== ces2a, Carboxylic ester hydrolase, Danio rerio ==

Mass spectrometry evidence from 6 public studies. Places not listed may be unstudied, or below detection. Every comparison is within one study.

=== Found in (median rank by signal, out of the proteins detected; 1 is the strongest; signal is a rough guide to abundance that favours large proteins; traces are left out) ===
- larva	rank 180 of 6000 (1 study)
- eye	rank 350 of 2700 (1 study)
- gut	rank 240 of 480 (1 study)
- embryo	rank 530 of 1500 (1 study)
- sperm	rank 940 of 4700 (1 study)
- testis	rank 530 of 1100 (1 study)
- liver	rank 460 of 700 (1 study)

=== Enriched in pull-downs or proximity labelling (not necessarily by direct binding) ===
- AHA-labeled (4 mM, 48 h) vs unlabeled control — BONCAT (DBCO-agarose click) pull-downs from whole zebrafish larvae — 12-fold (n=3)
- AHA-labeled (12 h, night) vs unlabeled control — BONCAT (DBCO-agarose click) pull-downs from whole zebrafish larvae — 3.4-fold (n=3)